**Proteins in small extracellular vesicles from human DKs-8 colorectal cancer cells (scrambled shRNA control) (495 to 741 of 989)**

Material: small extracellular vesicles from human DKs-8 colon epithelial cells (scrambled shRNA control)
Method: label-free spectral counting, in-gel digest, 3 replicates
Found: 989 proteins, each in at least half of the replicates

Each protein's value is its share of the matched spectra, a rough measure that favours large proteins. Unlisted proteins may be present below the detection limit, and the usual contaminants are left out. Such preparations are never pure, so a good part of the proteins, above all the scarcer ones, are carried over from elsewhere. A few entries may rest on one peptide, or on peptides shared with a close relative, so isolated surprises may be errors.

| Gene | Protein | Amount (ppm) | Found in | Known location |
| --- | --- | --- | --- | --- |
| RPS11 | Small ribosomal subunit protein uS17 | 460 | 3/3 | cytoplasm and nucleus |
| SLC7A1 | High affinity cationic amino acid transporter 1 | 460 | 3/3 | cell membrane |
| SEC24C | Protein transport protein Sec24C | 460 | 3/3 | cytoplasmic vesicle and copii-coated vesicle membrane |
| STRAP | Serine-threonine kinase receptor-associated protein | 460 | 3/3 | cytoplasm and nucleus |
| COPS3 | COP9 signalosome complex subunit 3 | 460 | 3/3 | cytoplasm and nucleus |
| SCAMP3 | Secretory carrier-associated membrane protein 3 | 460 | 3/3 | membrane |
| USP5 | Ubiquitin carboxyl-terminal hydrolase 5 | 460 | 3/3 | cytoplasm and stress granule |
| PDCD6 | Programmed cell death protein 6 | 460 | 3/3 | endoplasmic reticulum and cytoplasmic vesicle |
| SEPTIN8 | Septin-8 | 460 | 3/3 | cytoplasm and cytoskeleton |
| NECTIN2 | Nectin-2 | 460 | 3/3 | cell membrane |
| ASS1 | Argininosuccinate synthase | 460 | 3/3 | cytoplasm and cytosol |
| BROX | BRO1 domain-containing protein BROX | 460 | 3/3 | nucleus |
| SUPT16H | FACT complex subunit SPT16 | 460 | 3/3 | nucleus and chromosome |
| NRP1 | Neuropilin-1 | 460 | 3/3 | secreted and mitochondrion |
| COPS2 | COP9 signalosome complex subunit 2 | 460 | 3/3 | cytoplasm and nucleus |
| STIP1 | Stress-induced-phosphoprotein 1 | 460 | 3/3 | cytoplasm and nucleus |
| GSN | Gelsolin | 430 | 3/3 | cytoplasm and cytoskeleton |
| EIF3I | Eukaryotic translation initiation factor 3 subunit I | 430 | 3/3 | cytoplasm |
| SPINT1 | Kunitz-type protease inhibitor 1 | 430 | 3/3 | secreted and cytoplasm |
| NAP1L4 | Nucleosome assembly protein 1-like 4 | 430 | 3/3 | nucleus and cytoplasm |
| PTK7 | Inactive tyrosine-protein kinase 7 | 420 | 3/3 | membrane and cell junction |
| RRAS2 | Ras-related protein R-Ras2 | 420 | 3/3 | cell membrane and Golgi |
| RAB14 | Ras-related protein Rab-14 | 420 | 3/3 | recycling endosome and early endosome membrane |
| RAB2A | Ras-related protein Rab-2A | 420 | 3/3 | endoplasmic reticulum and melanosome |
| RPS8 | Small ribosomal subunit protein eS8 | 420 | 3/3 | cytoplasm and membrane |
| PAFAH1B1 | Platelet-activating factor acetylhydrolase IB subunit beta | 420 | 3/3 | cytoplasm and cytoskeleton |
| PLPP2 | Phospholipid phosphatase 2 | 420 | 3/3 | membrane and cell membrane |
| OLA1 | Obg-like ATPase 1 | 420 | 3/3 | cytoplasm and nucleus |
| CD63 | CD63 antigen | 420 | 3/3 |  |
| RPS9 | Small ribosomal subunit protein uS4 | 420 | 3/3 | cytoplasm and nucleus |
| RPL10 | Large ribosomal subunit protein uL16 | 420 | 3/3 | cytoplasm |
| PSMD14 | 26S proteasome non-ATPase regulatory subunit 14 | 420 | 3/3 |  |
| NAA15 | N-alpha-acetyltransferase 15, NatA auxiliary subunit | 420 | 3/3 | cytoplasm and nucleus |
| H3BN98 | 40S ribosomal protein S15a | 420 | 3/3 |  |
| SMC4 | Structural maintenance of chromosomes protein 4 | 420 | 3/3 | nucleus and cytoplasm |
| SMPDL3B | Acid sphingomyelinase-like phosphodiesterase 3b | 420 | 3/3 | secreted and cell membrane |
| M6PR | Cation-dependent mannose-6-phosphate receptor | 420 | 3/3 | lysosome |
| EIF5A | Eukaryotic translation initiation factor 5A-1 | 420 | 3/3 | cytoplasm and nucleus |
| CD59 | CD59 glycoprotein | 420 | 3/3 | cell membrane and secreted |
| F3 | Tissue factor | 420 | 3/3 | membrane and secreted |
| YWHAH | 14-3-3 protein eta | 420 | 3/3 |  |
| MVB12A | Multivesicular body subunit 12A | 420 | 3/3 | cytoplasm and nucleus |
| SELENBP1 | Methanethiol oxidase | 420 | 3/3 | nucleus and cytoplasm |
| PYCR3 | Pyrroline-5-carboxylate reductase 3 | 420 | 3/3 | cytoplasm |
| NME1-NME2 | HCG2001850, isoform CRA_a | 420 | 3/3 |  |
| EPB41L1 | Band 4.1-like protein 1 | 420 | 3/3 | cytoplasm and cytoskeleton |
| PEBP1 | Phosphatidylethanolamine-binding protein 1 | 420 | 3/3 | cytoplasm |
| PLSCR1 | Phospholipid scramblase 1 | 420 | 3/3 | cell membrane and nucleus |
| KPNA6 | Importin subunit alpha-7 | 390 | 3/3 |  |
| IPO11 | Importin-11 | 390 | 3/3 | cytoplasm and nucleus |
| GMPS | GMP synthase [glutamine-hydrolyzing] | 390 | 3/3 | cytoplasm and cytosol |
| PCBP1 | Poly(rC)-binding protein 1 | 390 | 3/3 | nucleus and cytoplasm |
| ST13 | Hsc70-interacting protein | 390 | 3/3 | cytoplasm |
| HNRNPU | Heterogeneous nuclear ribonucleoprotein U | 390 | 3/3 | nucleus and chromosome |
| MVB12B | Multivesicular body subunit 12B | 390 | 3/3 | endosome and late endosome membrane |
| ARF6 | ADP-ribosylation factor 6 | 390 | 3/3 | cytoplasm and cytosol |
| PARP1 | Poly [ADP-ribose] polymerase 1 | 390 | 3/3 | chromosome and nucleus |
| MACROH2A1 | Core histone macro-H2A.1 | 390 | 3/3 | nucleus and chromosome |
| PPA1 | Inorganic pyrophosphatase | 390 | 3/3 | cytoplasm |
| FDPS | Farnesyl pyrophosphate synthase | 390 | 3/3 | cytoplasm |
| DDX6 | Probable ATP-dependent RNA helicase DDX6 | 390 | 3/3 | cytoplasm and p-body |
| TNFRSF10B | Tumor necrosis factor receptor superfamily member 10B | 390 | 3/3 | membrane |
| SFPQ | Splicing factor, proline- and glutamine-rich | 390 | 3/3 | nucleus and cytoplasm |
| USP14 | Ubiquitin carboxyl-terminal hydrolase 14 | 390 | 3/3 | cytoplasm and cell membrane |
| VTA1 | Vacuolar protein sorting-associated protein VTA1 homolog | 390 | 3/3 | cytoplasm and endosome membrane |
| PRDX4 | Peroxiredoxin-4 | 390 | 3/3 | cytoplasm and endoplasmic reticulum |
| COL12A1 | Collagen alpha-1(XII) chain | 380 | 3/3 | secreted and extracellular space |
| RRAS | Ras-related protein R-Ras | 380 | 3/3 | cell membrane |
| CXADR | Coxsackievirus and adenovirus receptor | 380 | 3/3 | cell membrane and basolateral cell membrane |
| NARS1 | Asparagine--tRNA ligase, cytoplasmic | 380 | 3/3 | cytoplasm |
| HPRT1 | Hypoxanthine-guanine phosphoribosyltransferase | 380 | 3/3 | cytoplasm |
| TOLLIP | Toll-interacting protein | 380 | 3/3 | cytoplasm and endosome |
| ROR1 | Inactive tyrosine-protein kinase transmembrane receptor ROR1 | 380 | 3/3 | membrane and cell projection |
| DIAPH1 | Protein diaphanous homolog 1 | 380 | 3/3 | cell membrane and cell projection |
| FAM234A | Protein FAM234A | 380 | 3/3 | membrane |
| SLC38A1 | Sodium-coupled neutral amino acid symporter 1 | 380 | 3/3 | cell membrane |
| RBBP7 | Histone-binding protein RBBP7 | 380 | 3/3 | nucleus |
| PGM1 | Phosphoglucomutase-1 | 380 | 3/3 | cytoplasm |
| RCC2 | Protein RCC2 | 380 | 3/3 | nucleus and nucleolus |
| SFN | 14-3-3 protein sigma | 380 | 3/3 | cytoplasm and nucleus |
| JAK1 | Tyrosine-protein kinase JAK1 | 380 | 3/3 | endomembrane system |
| RTCB | RNA-splicing ligase RtcB homolog | 380 | 3/3 | nucleus and cytoplasm |
| gi|435476 |  | 380 | 3/3 |  |
| UNC45A | Protein unc-45 homolog A | 350 | 3/3 | cytoplasm and perinuclear region |
| HSPA4L | Heat shock 70 kDa protein 4L | 350 | 3/3 | cytoplasm and nucleus |
| CUL4A | Cullin-4A | 350 | 3/3 |  |
| ANXA7 | Annexin A7 | 350 | 3/3 |  |
| CD151 | CD151 antigen | 350 | 3/3 | cell membrane |
| ABCB1 | ATP-dependent translocase ABCB1 | 350 | 3/3 | cell membrane and apical cell membrane |
| SERPINB1 | Leukocyte elastase inhibitor | 350 | 3/3 | secreted and cytoplasm |
| IPO9 | Importin-9 | 350 | 3/3 | cytoplasm and nucleus |
| PRPS2 | Ribose-phosphate pyrophosphokinase 2 | 350 | 3/3 |  |
| RPN2 | Dolichyl-diphosphooligosaccharide--protein glycosyltransferase subunit 2 | 350 | 3/3 | endoplasmic reticulum |
| POLR2A | DNA-directed RNA polymerase II subunit RPB1 | 350 | 3/3 | nucleus and cytoplasm |
| PTPRF | Receptor-type tyrosine-protein phosphatase F | 350 | 3/3 | membrane |
| MPP7 | MAGUK p55 subfamily member 7 | 350 | 3/3 | membrane and lateral cell membrane |
| ATP5F1A | ATP synthase F(1) complex subunit alpha, mitochondrial | 350 | 3/3 | mitochondrion and cell membrane |
| CKB | Creatine kinase B-type | 350 | 3/3 | cytoplasm and cytosol |
| RPS3A | Small ribosomal subunit protein eS1 | 350 | 3/3 | cytoplasm and nucleus |
| AARS1 | Alanine--tRNA ligase, cytoplasmic | 350 | 3/3 | cytoplasm and nucleus |
| TSPAN13 | Tetraspanin-13 | 350 | 3/3 | membrane |
| SLC5A6 | Sodium-dependent multivitamin transporter | 350 | 3/3 | cell membrane and apical cell membrane |
| PSMD5 | 26S proteasome non-ATPase regulatory subunit 5 | 350 | 3/3 |  |
| XPO5 | Exportin-5 | 350 | 3/3 | nucleus and cytoplasm |
| TOP1 | DNA topoisomerase 1 | 350 | 3/3 | nucleus and nucleolus |
| ADAM15 | Disintegrin and metalloproteinase domain-containing protein 15 | 350 | 3/3 | endomembrane system and cell junction |
| HNRNPK | Heterogeneous nuclear ribonucleoprotein K | 350 | 3/3 | cytoplasm and nucleus |
| ARPC1B | Actin-related protein 2/3 complex subunit 1B | 350 | 3/3 | cytoplasm and cytoskeleton |
| HAT1 | Histone acetyltransferase type B catalytic subunit | 350 | 3/3 | nucleus and mitochondrion |
| TNPO3 | Transportin-3 | 350 | 3/3 | nucleus and cytoplasm |
| P4HB | Protein disulfide-isomerase | 350 | 3/3 | endoplasmic reticulum and melanosome |
| USP7 | Ubiquitin carboxyl-terminal hydrolase 7 | 350 | 3/3 | nucleus and cytoplasm |
| OCLN | Occludin | 350 | 3/3 | cell membrane and cell junction |
| YARS1 | Tyrosine--tRNA ligase, cytoplasmic | 350 | 3/3 | cytoplasm and nucleus |
| EIF5B | Eukaryotic translation initiation factor 5B | 350 | 3/3 | cytoplasm |
| ADD1 | Alpha-adducin | 350 | 3/3 | cytoplasm and cytoskeleton |
| NPM1 | Nucleophosmin | 350 | 3/3 | nucleus and nucleolus |
| WARS1 | Tryptophan--tRNA ligase, cytoplasmic | 350 | 3/3 | cytoplasm |
| YBX1 | Y-box-binding protein 1 | 350 | 3/3 | cytoplasm and nucleus |
| ALCAM | CD166 antigen | 350 | 3/3 | cell membrane and cell projection |
| RPL7A | Large ribosomal subunit protein eL8 | 350 | 3/3 | cytoplasm |
| SF3A3 | Splicing factor 3A subunit 3 | 340 | 3/3 | nucleus |
| STAT1 | Signal transducer and activator of transcription 1-alpha/beta | 340 | 3/3 | cytoplasm and nucleus |
| ABCC1 | Multidrug resistance-associated protein 1 | 340 | 2/3 | cell membrane and basolateral cell membrane |
| RPS13 | Small ribosomal subunit protein uS15 | 310 | 3/3 | cytoplasm and nucleus |
| SLC39A10 | Zinc transporter ZIP10 | 310 | 3/3 | cell membrane and apical cell membrane |
| RPS16 | Small ribosomal subunit protein uS9 | 310 | 3/3 | cytoplasm and nucleus |
| ABCA9 | ATP-binding cassette sub-family A member 9 | 310 | 3/3 | membrane |
| NHS | Actin remodeling regulator NHS | 310 | 3/3 | apical cell membrane and cell projection |
| SYNCRIP | Heterogeneous nuclear ribonucleoprotein Q | 310 | 3/3 | cytoplasm and microsome |
| RANGAP1 | Ran GTPase-activating protein 1 | 310 | 3/3 | cytoplasm and nucleus |
| TALDO1 | Transaldolase | 310 | 3/3 | nucleus and cytoplasm |
| SDCBP2 | Syntenin-2 | 310 | 3/3 | cytoplasm and nucleus |
| SEC23A | Protein transport protein Sec23A | 310 | 3/3 | cytoplasmic vesicle and copii-coated vesicle membrane |
| TSPAN1 | Tetraspanin-1 | 310 | 3/3 | cell membrane and lysosome |
| TSN | Translin | 310 | 3/3 | cytoplasm and nucleus |
| S100A14 | Protein S100-A14 | 310 | 3/3 | cytoplasm |
| AIMP2 | Aminoacyl tRNA synthase complex-interacting multifunctional protein 2 | 310 | 3/3 | cytoplasm and cytosol |
| ALDH9A1 | 4-trimethylaminobutyraldehyde dehydrogenase | 310 | 3/3 | cytoplasm and cytosol |
| PFKM | ATP-dependent 6-phosphofructokinase, muscle type | 310 | 3/3 | cytoplasm |
| LTA4H | Leukotriene A-4 hydrolase | 310 | 3/3 | cytoplasm |
| LRRC1 | Leucine-rich repeat-containing protein 1 | 310 | 3/3 | cytoplasm and membrane |
| GDA | Guanine deaminase | 310 | 3/3 |  |
| CACYBP | Calcyclin-binding protein | 310 | 3/3 | nucleus and cytoplasm |
| VPS13C | Intermembrane lipid transfer protein VPS13C | 310 | 3/3 | mitochondrion and lipid droplet |
| NCBP1 | Nuclear cap-binding protein subunit 1 | 310 | 3/3 | nucleus and cytoplasm |
| RPL36 | Large ribosomal subunit protein eL36 | 310 | 3/3 | cytoplasm and cytosol |
| BAG6 | Large proline-rich protein BAG6 | 310 | 3/3 | cytoplasm and cytosol |
| WASHC4 | WASH complex subunit 4 | 310 | 3/3 | early endosome |
| EIF4G1 | Eukaryotic translation initiation factor 4 gamma 1 | 310 | 3/3 | cytoplasm and nucleus |
| RPL14 | Large ribosomal subunit protein eL14 | 310 | 3/3 | cytoplasm |
| SLC12A7 | Solute carrier family 12 member 7 | 310 | 3/3 | cell membrane |
| DNM2 | Dynamin-2 | 310 | 3/3 | cytoplasm and cytoskeleton |
| ESYT1 | Extended synaptotagmin-1 | 310 | 3/3 | endoplasmic reticulum and cell membrane |
| MARCKSL1 | MARCKS-related protein | 310 | 3/3 | cytoplasm and cytoskeleton |
| CHMP4B | Charged multivesicular body protein 4b | 310 | 3/3 | cytoplasm and cytosol |
| GNPDA1 | Glucosamine-6-phosphate deaminase 1 | 310 | 3/3 | cytoplasm |
| LAP3 | Cytosol aminopeptidase | 310 | 3/3 | cytoplasm |
| RACGAP1 | Rac GTPase-activating protein 1 | 310 | 3/3 | nucleus and cytoplasm |
| CLDN7 | Claudin-7 | 310 | 3/3 | cell membrane and basolateral cell membrane |
| RPL30 | Large ribosomal subunit protein eL30 | 310 | 3/3 | cytoplasm |
| MUC13 | Mucin-13 | 310 | 3/3 | cell membrane and apical cell membrane |
| GLG1 | Golgi apparatus protein 1 | 310 | 3/3 | Golgi and cytoplasm |
| ELP1 | Elongator complex protein 1 | 310 | 3/3 | cytoplasm and nucleus |
| CDC42BPA | Serine/threonine-protein kinase MRCK alpha | 310 | 3/3 | cytoplasm and cell projection |
| FLOT1 | Flotillin-1 | 310 | 3/3 | cell membrane and endosome |
| GSPT1 | Eukaryotic peptide chain release factor GTP-binding subunit ERF3A | 310 | 3/3 |  |
| UPF1 | Regulator of nonsense transcripts 1 | 300 | 3/3 | cytoplasm and p-body |
| RAP2C | Ras-related protein Rap-2c | 270 | 3/3 | cytoplasm and recycling endosome membrane |
| SNTB2 | Beta-2-syntrophin | 270 | 3/3 | membrane and cytoplasmic vesicle |
| EPB41L5 | Band 4.1-like protein 5 | 270 | 3/3 | cytoplasm and cell junction |
| HPR | Haptoglobin-related protein | 270 | 3/3 | secreted |
| RPL15 | Large ribosomal subunit protein eL15 | 270 | 3/3 | cytoplasm |
| PAPSS1 | Bifunctional 3'-phosphoadenosine 5'-phosphosulfate synthase 1 | 270 | 3/3 |  |
| THOP1 | Thimet oligopeptidase | 270 | 3/3 | cytoplasm |
| CYRIB | CYFIP-related Rac1 interactor B | 270 | 3/3 | membrane and mitochondrion |
| TMEM106B | Transmembrane protein 106B | 270 | 3/3 | late endosome membrane and lysosome |
| RHOF | Rho-related GTP-binding protein RhoF | 270 | 3/3 | cell membrane and cytoplasm |
| ATP6V1B2 | V-type proton ATPase subunit B, brain isoform | 270 | 3/3 | apical cell membrane and melanosome |
| CARM1 | Histone-arginine methyltransferase CARM1 | 270 | 3/3 | nucleus and cytoplasm |
| DERA | Deoxyribose-phosphate aldolase | 270 | 3/3 | cytoplasm and cytoplasmic granule |
| CKMT1A | Creatine kinase U-type, mitochondrial | 270 | 3/3 | mitochondrion |
| CAPN2 | Calpain-2 catalytic subunit | 270 | 3/3 | cytoplasm and cell membrane |
| PRCP | Lysosomal Pro-X carboxypeptidase | 270 | 3/3 | lysosome |
| ECPAS | Proteasome adapter and scaffold protein ECM29 | 270 | 3/3 | endoplasmic reticulum and endosome |
| ADD3 | Gamma-adducin | 270 | 3/3 | cytoplasm and cytoskeleton |
| KPNA4 | Importin subunit alpha-3 | 270 | 3/3 | cytoplasm and nucleus |
| ZDHHC5 | Palmitoyltransferase ZDHHC5 | 270 | 3/3 | cell membrane and synapse |
| GNE | Bifunctional UDP-N-acetylglucosamine 2-epimerase/N-acetylmannosamine kinase | 270 | 3/3 | cytoplasm and cytosol |
| SSRP1 | FACT complex subunit SSRP1 | 270 | 3/3 | nucleus and nucleolus |
| TTN | Titin | 270 | 3/3 | cytoplasm and nucleus |
| MOV10 | Helicase MOV-10 | 270 | 3/3 | cytoplasm and p-body |
| SCRIB | Protein scribble homolog | 270 | 3/3 | cell membrane and cell junction |
| NCSTN | Nicastrin | 270 | 3/3 | membrane and cytoplasmic vesicle membrane |
| COPS6 | COP9 signalosome complex subunit 6 | 270 | 3/3 | nucleus and cytoplasm |
| TM9SF3 | Transmembrane 9 superfamily member 3 | 270 | 3/3 | membrane |
| NAGK | N-acetyl-D-glucosamine kinase | 270 | 3/3 |  |
| PYGL | Glycogen phosphorylase, liver form | 270 | 3/3 | cytoplasm and cytosol |
| GLUL | Glutamine synthetase | 270 | 3/3 | cytoplasm and cytosol |
| GNG12 | Guanine nucleotide-binding protein G(I)/G(S)/G(O) subunit gamma-12 | 270 | 3/3 | cell membrane |
| ATP2A2 | Sarcoplasmic/endoplasmic reticulum calcium ATPase 2 | 270 | 3/3 | endoplasmic reticulum and sarcoplasmic reticulum membrane |
| RCC1 | Regulator of chromosome condensation | 270 | 3/3 | nucleus and chromosome |
| SLC19A1 | Reduced folate transporter | 270 | 3/3 | cell membrane and apical cell membrane |
| RECQL | ATP-dependent DNA helicase Q1 | 270 | 3/3 | nucleus |
| SNX9 | Sorting nexin-9 | 270 | 3/3 | cytoplasmic vesicle membrane and cell membrane |
| ENDOD1 | Endonuclease domain-containing 1 protein | 270 | 3/3 | secreted |
| TTYH3 | Protein tweety homolog 3 | 270 | 3/3 | cell membrane |
| PROCR | Endothelial protein C receptor | 270 | 3/3 | membrane |
| PCNA | Proliferating cell nuclear antigen | 270 | 3/3 | nucleus |
| WDR77 | Methylosome protein WDR77 | 270 | 3/3 | nucleus and cytoplasm |
| DDR1 | Epithelial discoidin domain-containing receptor 1 | 270 | 3/3 | cell membrane and secreted |
| AHCYL1 | S-adenosylhomocysteine hydrolase-like protein 1 | 270 | 3/3 | endoplasmic reticulum and cytoplasm |
| TM9SF2 | Transmembrane 9 superfamily member 2 | 270 | 3/3 | endosome membrane and Golgi |
| COPS5 | COP9 signalosome complex subunit 5 | 270 | 3/3 | cytoplasm and cytosol |
| CEMIP2 | Cell surface hyaluronidase CEMIP2 | 270 | 3/3 | cell membrane |
| BMP1 | Bone morphogenetic protein 1 | 270 | 3/3 | Golgi and secreted |
| DYNC1I2 | Cytoplasmic dynein 1 intermediate chain 2 | 270 | 3/3 | cytoplasm and cytoskeleton |
| HSPB1 | Heat shock protein beta-1 | 270 | 3/3 | cytoplasm and nucleus |
| WASHC5 | WASH complex subunit 5 | 270 | 3/3 | cytoplasm and cytosol |
| CANX | Calnexin | 270 | 3/3 | endoplasmic reticulum and mitochondrion |
| CAT | Catalase | 270 | 3/3 | peroxisome |
| CORO1B | Coronin-1B | 270 | 3/3 | cytoplasm and cytoskeleton |
| PLOD3 | Multifunctional procollagen lysine hydroxylase and glycosyltransferase LH3 | 270 | 2/3 | rough endoplasmic reticulum and endoplasmic reticulum |
| MEAK7 | MTOR-associated protein MEAK7 | 230 | 2/3 | membrane and cytoplasm |
| MAPK1 | Mitogen-activated protein kinase 1 | 230 | 2/3 | cytoplasm and cytoskeleton |
| MAP4K4 | Mitogen-activated protein kinase kinase kinase kinase 4 | 230 | 2/3 |  |
| RPS6 | Small ribosomal subunit protein eS6 | 230 | 3/3 | cytoplasm and nucleus |
| PALS2 | Protein PALS2 | 230 | 3/3 | membrane |
| EIF3H | Eukaryotic translation initiation factor 3 subunit H | 230 | 3/3 | cytoplasm |
| PSMD8 | 26S proteasome non-ATPase regulatory subunit 8 | 230 | 3/3 |  |
| PI4KA | Phosphatidylinositol 4-kinase alpha | 230 | 3/3 | cytoplasm and cell membrane |
| PPAT | Amidophosphoribosyltransferase | 230 | 3/3 |  |
| MCM5 | DNA replication licensing factor MCM5 | 230 | 3/3 | nucleus and chromosome |
| LAMC2 | Laminin subunit gamma-2 | 230 | 3/3 | secreted and extracellular space |
| VPS37B | Vacuolar protein sorting-associated protein 37B | 230 | 3/3 | late endosome membrane |
| CCAR2 | Cell cycle and apoptosis regulator protein 2 | 230 | 3/3 | nucleus and cytoplasm |
| MAN1A1 | Mannosyl-oligosaccharide 1,2-alpha-mannosidase IA | 230 | 3/3 | Golgi |
| CLDN4 | Claudin-4 | 230 | 3/3 | cell junction and tight junction |
| STOM | Stomatin | 230 | 3/3 | cell membrane and cytoplasm |
| MED23 | Mediator of RNA polymerase II transcription subunit 23 | 230 | 3/3 | nucleus |
| PRPSAP2 | Phosphoribosyl pyrophosphate synthase-associated protein 2 | 230 | 3/3 |  |
| UROD | Uroporphyrinogen decarboxylase | 230 | 3/3 | cytoplasm and cytosol |
| RPL10A | Large ribosomal subunit protein uL1 | 230 | 3/3 | cytoplasm |
| MARK2 | Serine/threonine-protein kinase MARK2 | 230 | 3/3 | cell membrane and cytoplasm |
| ITGA5 | Integrin alpha-5 | 230 | 3/3 | cell membrane and cell junction |
| DNM1L | Dynamin-1-like protein | 230 | 3/3 | cytoplasm and cytosol |
| NIF3L1 | NIF3-like protein 1 | 230 | 3/3 | cytoplasm and nucleus |